# Cytochrome c oxidase assembly protein COX16 homolog, mitochondrial (Cox16), Rattus norvegicus

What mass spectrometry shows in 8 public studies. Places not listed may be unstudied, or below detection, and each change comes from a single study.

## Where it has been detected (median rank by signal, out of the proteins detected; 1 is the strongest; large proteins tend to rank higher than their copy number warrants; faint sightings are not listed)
  heart; no. 3200 of 6500 (2 studies, 2600 to 3800)
  cardiomyocytes; no. 2600 of 4000 (1 study)
  INS-1E cells; no. 4600 of 10000 (1 study)
  left ventricle; no. 3600 of 5400 (1 study)
  hippocampus; no. 3700 of 5600 (1 study)

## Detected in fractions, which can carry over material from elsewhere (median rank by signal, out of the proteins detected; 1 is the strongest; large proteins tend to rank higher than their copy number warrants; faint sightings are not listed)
  INS-1E cells, membranes; no. 2400 of 9300 (1 study)

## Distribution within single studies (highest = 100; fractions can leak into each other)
  fractions of INS-1E cells: membranes 100, whole 41, nucleus 30

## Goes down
  1 day of differentiation vs undifferentiated myoblasts, in membrane-enriched fraction of rat L6 myoblast cell line differentiated into myotubes: 1.9× (n=3)
  3 days of differentiation vs undifferentiated myoblasts, in membrane-enriched fraction of rat L6 myoblast cell line differentiated into myotubes: 1.4× (n=3)
  7-day myotubes vs undifferentiated myoblasts, in membrane-enriched fraction of rat L6 myoblast cell line differentiated into myotubes: 1.6× (n=3)
  Tbx18 transduction vs GFP transduction, in neonatal rat ventricular myocytes in culture: 1.4× (n=5)

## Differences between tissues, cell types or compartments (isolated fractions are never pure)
  membrane fraction vs total lysate, in Rattus norvegicus INS-1E cells: 2× higher (n=3)